ALY2 (Arrestin-related trafficking adapter 3), Saccharomyces cerevisiae

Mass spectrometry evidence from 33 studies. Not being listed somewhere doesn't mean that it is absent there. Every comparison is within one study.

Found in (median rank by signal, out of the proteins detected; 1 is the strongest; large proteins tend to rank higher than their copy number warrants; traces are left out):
• colonies [no. 1100 of 2500 (1 study)]
• cultured cells [no. 2200 of 3900 (24 studies, middle half 1700 to 2500)]

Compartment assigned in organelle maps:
• cytosol [yeast cells]

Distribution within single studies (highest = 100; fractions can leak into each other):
• fractions of cultured cells: crude membranes 100, whole 67, ER membranes, Rtn1 immunoisolation 53, carbonate-washed membranes 42

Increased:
• whi2 deletion vs wild type — Saccharomyces cerevisiae P1 strain colonies grown 4 days on GMA medium — 2.5x (n=3)
• psr1 psr2 double deletion vs wild type — Saccharomyces cerevisiae P1 strain colonies grown 4 days on GMA medium — 2.6x (n=3)
• tunicamycin (4 h) vs untreated, in rpn4 deletion cells — wild-type Saccharomyces cerevisiae cells grown in SCD medium — 1.6x (n=4)
• ethanol vs glucose as carbon source, wild type — Saccharomyces cerevisiae cells — 1.7x (n=4)
• oleate vs glucose as carbon source — whole cells of Saccharomyces cerevisiae strain BY4741 — 14x (n=4)

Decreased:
• 2 h glycerol at 37°C vs glucose, wild type — Saccharomyces cerevisiae BY4741 cells — 1.6x (n=4)

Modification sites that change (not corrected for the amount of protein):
• S1019 phosphorylation (P47029): nitrogen starvation vs exponential growth, wild type — Saccharomyces cerevisiae wild-type cells grown in synthetic dextrose complete medium — 1.6x higher (n=6)
• S1022 phosphorylation (P47029): 8 days of starvation vs exponential growth, both untreated — Saccharomyces cerevisiae cells grown in SD medium — 2.5x lower (n=3)
• S1022 and/or S1023 phosphorylation (P47029): starvation vs exponential growth — Saccharomyces cerevisiae BY4741 cells — 3.2x lower (n=2)
• S1023 phosphorylation (P47029): 8 days of starvation vs exponential growth, both untreated — Saccharomyces cerevisiae cells grown in SD medium — 2.5x lower (n=3)
• S155 phosphorylation (P47029): heat shock vs exponential growth, both untreated — Saccharomyces cerevisiae cells grown in SD medium — quantified only in heat shock untreated (n=3)
• S162 phosphorylation (P47029): starvation vs exponential growth — Saccharomyces cerevisiae BY4741 cells — quantified only in Exponential (n=2)
• S176 phosphorylation (P47029): rapamycin for 1 h vs untreated, in npr1 deletion cells — Saccharomyces cerevisiae cells grown in synthetic dextrose complete medium — 1.8x higher (n=3)
• S197 phosphorylation (P47029): nitrogen starvation vs exponential growth, wild type — Saccharomyces cerevisiae wild-type cells grown in synthetic dextrose complete medium — 1.8x lower (n=6)
• S200 phosphorylation (P47029): nitrogen starvation vs exponential growth, wild type — Saccharomyces cerevisiae wild-type cells grown in synthetic dextrose complete medium — 2.3x higher (n=6)
• S201 phosphorylation (P47029): nitrogen starvation vs exponential growth, wild type — Saccharomyces cerevisiae wild-type cells grown in synthetic dextrose complete medium — 2.8x lower (n=6)
• S204 phosphorylation (P47029): nitrogen starvation vs exponential growth, wild type — Saccharomyces cerevisiae wild-type cells grown in synthetic dextrose complete medium — 1.6x lower (n=6)
• S213 phosphorylation (P47029): nitrogen starvation vs exponential growth, wild type — Saccharomyces cerevisiae wild-type cells grown in synthetic dextrose complete medium — 2.5x higher (n=6)
• S213 phosphorylation (P47029): starvation vs exponential growth — Saccharomyces cerevisiae BY4741 cells — 5.8x lower (n=2)
• S582 phosphorylation (P47029): rapamycin for 1 h vs untreated, in npr1 deletion cells — Saccharomyces cerevisiae cells grown in synthetic dextrose complete medium — 1.6x lower (n=3)
• S582 phosphorylation (P47029): nitrogen starvation vs exponential growth, wild type — Saccharomyces cerevisiae wild-type cells grown in synthetic dextrose complete medium — 2.8x lower (n=6)
• S586 phosphorylation (P47029): rapamycin for 1 h vs untreated, in npr1 deletion cells — Saccharomyces cerevisiae cells grown in synthetic dextrose complete medium — 1.6x lower (n=3)
• S586 phosphorylation (P47029): nitrogen starvation vs exponential growth, wild type — Saccharomyces cerevisiae wild-type cells grown in synthetic dextrose complete medium — 2x lower (n=6)
• S6 phosphorylation (P47029): rapamycin for 1 h vs untreated, in npr1 deletion cells — Saccharomyces cerevisiae cells grown in synthetic dextrose complete medium — 2.6x higher (n=3)
• S615 phosphorylation (P47029): nitrogen starvation vs exponential growth, wild type — Saccharomyces cerevisiae wild-type cells grown in synthetic dextrose complete medium — 1.5x lower (n=6)
• S639 phosphorylation (P47029): nitrogen starvation vs exponential growth, wild type — Saccharomyces cerevisiae wild-type cells grown in synthetic dextrose complete medium — 1.9x lower (n=6)
• S749 phosphorylation (P47029): nitrogen starvation vs exponential growth, wild type — Saccharomyces cerevisiae wild-type cells grown in synthetic dextrose complete medium — 2.3x lower (n=6)
• S793 phosphorylation (P47029): nitrogen starvation vs exponential growth, wild type — Saccharomyces cerevisiae wild-type cells grown in synthetic dextrose complete medium — 1.9x lower (n=6)
• S8 phosphorylation (P47029): rapamycin for 1 h vs untreated, in npr1 deletion cells — Saccharomyces cerevisiae cells grown in synthetic dextrose complete medium — 2.4x higher (n=3)
• S838 phosphorylation (P47029): nitrogen starvation vs exponential growth, wild type — Saccharomyces cerevisiae wild-type cells grown in synthetic dextrose complete medium — 1.7x higher (n=6)
• S887 phosphorylation (P47029): nitrogen starvation vs exponential growth, wild type — Saccharomyces cerevisiae wild-type cells grown in synthetic dextrose complete medium — 2x higher (n=6)
• S890 phosphorylation (P47029): rapamycin for 1 h vs untreated, in npr1 deletion cells — Saccharomyces cerevisiae cells grown in synthetic dextrose complete medium — 1.7x lower (n=3)
• S9 phosphorylation (P47029): rapamycin for 1 h vs untreated, in npr1 deletion cells — Saccharomyces cerevisiae cells grown in synthetic dextrose complete medium — 2x higher (n=3)
• S9 phosphorylation (P47029): nitrogen starvation vs exponential growth, wild type — Saccharomyces cerevisiae wild-type cells grown in synthetic dextrose complete medium — 2.5x higher (n=6)
• S911 phosphorylation (P47029): nitrogen starvation vs exponential growth, wild type — Saccharomyces cerevisiae wild-type cells grown in synthetic dextrose complete medium — 9x higher (n=6)
• T159 phosphorylation (P47029): nitrogen starvation vs exponential growth, wild type — Saccharomyces cerevisiae wild-type cells grown in synthetic dextrose complete medium — 2.2x higher (n=6)
• T777 phosphorylation (P47029): rim15 deletion vs wild type, both treated with rapamycin for 1 h — Saccharomyces cerevisiae cells grown in synthetic dextrose complete medium — 2.4x lower (n=3)
• T777 phosphorylation (P47029): nocodazole mitotic arrest (90 min) vs early S-phase (30 min) after release from G1 — W303 Saccharomyces cerevisiae cells synchronized in G1 with alpha factor and released — 3.1x higher (n=3)